NAD(P)H dehydrogenase [quinone] 1 (NQO1), Sus scrofa

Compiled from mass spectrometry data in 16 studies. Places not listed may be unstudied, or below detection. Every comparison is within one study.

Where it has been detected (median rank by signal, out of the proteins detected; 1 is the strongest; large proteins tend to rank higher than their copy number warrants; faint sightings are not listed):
  bladder urothelium [#60 of 490 (1 study)]
  pancreatic ductal organoids [#410 of 8300 (1 study)]
  stomach pylorus [#250 of 3000 (1 study)]
  pituitary gland [#1000 of 6400 (1 study)]
  vocal fold [#530 of 1600 (1 study)]
  anterior pituitary cells [#1300 of 6400 (1 study)]
  stomach fundus [#820 of 2400 (1 study)]
  caudate nucleus [#1300 of 5100 (1 study)]
  granulosa cells [#1300 of 3700 (2 studies, 1000 to 1500)]
  cerebral cortex [#1600 of 4600 (1 study)]
  duodenum [#1400 of 3500 (1 study)]
  lung [#1700 of 4600 (1 study)]
  endometrium [#2000 of 5100 (1 study)]
  distal colon [#1700 of 3200 (1 study)]
  right ventricle [#2500 of 5000 (1 study)]
  left ventricle [#2500 of 5000 (1 study)]
  left atrium [#2900 of 5200 (1 study)]
  right atrium [#2900 of 5200 (1 study)]
  pancreas [#4000 of 6900 (1 study)]

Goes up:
  240 days vs 60 days of age — backfat of Ningxiang barrow pigs — 1.7-fold (n=3)
  born to hyperglycemic mothers vs born to normoglycemic mothers — liver of 3-day-old wild-type piglets — 1.8-fold (n=9)
  6 months vs 0 months old, small-body Lijiang pigs — longissimus dorsi muscle of small-body Lijiang pigs — 3.4-fold (n=3)